Cdc42ep3 (Cdc42 effector protein 3), Mus musculus

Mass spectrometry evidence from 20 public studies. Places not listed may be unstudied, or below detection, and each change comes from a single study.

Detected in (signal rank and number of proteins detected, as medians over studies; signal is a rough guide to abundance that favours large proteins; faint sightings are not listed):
muscle stem cells — rank 3100 of 6900 (1 study)
embryonic fibroblasts — rank 4100 of 6700 (7 studies, 2100 to 5400)
fibroblasts — rank 4800 of 7900 (1 study)

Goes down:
adenine-induced chronic kidney disease vs control diet, both vehicle-treated [tibial bone marrow of adult male C57BL/6JCrl mice]: 1.6-fold (n=5)
LPS (24 h) vs untreated, in Kdm5b knockout cells [immortalized adult-derived mouse microglial (IMG) cells]: 1.6-fold (n=3)
round spermatids vs late diplotene spermatocytes [sorted male germ cells from mouse testis]: 3.2-fold (n=3)
8 weeks vs 4 weeks of age [spleen of C57BL/6J mice]: 1.6-fold (n=10)

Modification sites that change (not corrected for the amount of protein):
S100 phosphorylation (Q9CQC5): 4OHT induction of cRAF-ErT2 (2 h) vs non-induced, both with DMSO [Erk1-knockout, Erk2-null mouse embryonic stem cells expressing analogue-sensitive Erk2 Q103A and inducible cRAF-ErT2]: 8.3-fold higher (n=3)
S100 phosphorylation (Q9CQC5): 1-NM-PP1 vs DMSO pretreatment, both with 4OHT induction [Erk1-knockout, Erk2-null mouse embryonic stem cells expressing analogue-sensitive Erk2 Q103A and inducible cRAF-ErT2]: 4.4-fold lower (n=3)
S108 phosphorylation (Q9CQC5): BCNU and auranofin (2 h) vs untreated, both stimulated with insulin [3T3-L1 adipocytes differentiated in culture from fibroblasts]: 2.1-fold higher (n=4)
S108 phosphorylation (Q9CQC5): full-length Fgfr2 overexpression vs GFP [mouse NMuMG mammary epithelial cells stably expressing the indicated construct]: 2.8-fold higher (n=4)
S108 phosphorylation (Q9CQC5): Fgfr2 lacking exon 18 vs full-length Fgfr2 [mouse NMuMG mammary epithelial cells stably expressing the indicated construct]: 2-fold lower (n=4)
S134 phosphorylation (Q9CQC5): 450 mOsm/l medium vs 350 mOsm/l control, both at 37 °C [quiescent primary lung fibroblasts from mice, grown to confluence in culture]: 2.1-fold higher (n=2)
S134 phosphorylation (Q9CQC5): 32 °C vs 37 °C, both in 350 mOsm/l medium [quiescent primary lung fibroblasts from mice, grown to confluence in culture]: 1.8-fold lower (n=2)
S144 phosphorylation (Q9CQC5): HBSS starvation (1 h) vs fed DMEM, in ULK1-re-expressing cells [ULK1/ULK2 double knockout mouse embryonic fibroblasts]: 1.7-fold lower (n=5)
S144 phosphorylation (Q9CQC5): full-length Fgfr2 overexpression vs GFP [mouse NMuMG mammary epithelial cells stably expressing the indicated construct]: quantified only in Fgfr2-FL (n=4)
S144 phosphorylation (Q9CQC5): Fgfr2 lacking exon 18 vs full-length Fgfr2 [mouse NMuMG mammary epithelial cells stably expressing the indicated construct]: quantified only in Fgfr2-FL (n=4)
S191 phosphorylation (Q9CQC5): HBSS starvation (1 h) vs fed DMEM, in ULK1-re-expressing cells [ULK1/ULK2 double knockout mouse embryonic fibroblasts]: 3.5-fold lower (n=5)
S75 phosphorylation (Q9CQC5): insulin (100 nM, 10 min) vs no insulin, in control cells [mouse 3T3-L1 adipocytes differentiated in culture]: 1.7-fold higher (n=6)
S75 phosphorylation (Q9CQC5): insulin (100 nM, 10 min) vs no insulin, in MPQ-treated cells [mouse 3T3-L1 adipocytes differentiated in culture]: 2.1-fold higher (n=4)
S75 phosphorylation (Q9CQC5): dexamethasone vs untreated, both insulin-stimulated [mouse 3T3-L1 adipocytes differentiated in culture]: 2.8-fold lower (n=4)
S75 phosphorylation (Q9CQC5): dexamethasone vs untreated, both unstimulated [mouse 3T3-L1 adipocytes differentiated in culture]: 2.6-fold lower (n=4)
S89 phosphorylation (Q9CQC5): etoposide (0.5 µM, 4 h) vs untreated [mouse embryonic stem cells grown in SILAC medium]: 2.3-fold higher (n=2)
S89 phosphorylation (Q9CQC5): 450 mOsm/l medium vs 350 mOsm/l control, both at 37 °C [quiescent primary lung fibroblasts from mice, grown to confluence in culture]: 1.5-fold higher (n=2)